# Nucleoside diphosphate kinase (LOC100136353), Salmo salar [O57560]

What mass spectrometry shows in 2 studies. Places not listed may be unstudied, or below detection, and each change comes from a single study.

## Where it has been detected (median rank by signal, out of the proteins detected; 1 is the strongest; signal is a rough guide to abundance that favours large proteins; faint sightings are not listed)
- pituitary gland [no. 100 of 9400 (1 study)]
- telencephalon [no. 130 of 9700 (1 study)]
- cerebellum [no. 140 of 9300 (1 study)]
- optic tectum [no. 160 of 9400 (1 study)]
- medulla oblongata [no. 210 of 9100 (1 study)]
- skin mucus [no. 280 of 860 (1 study)]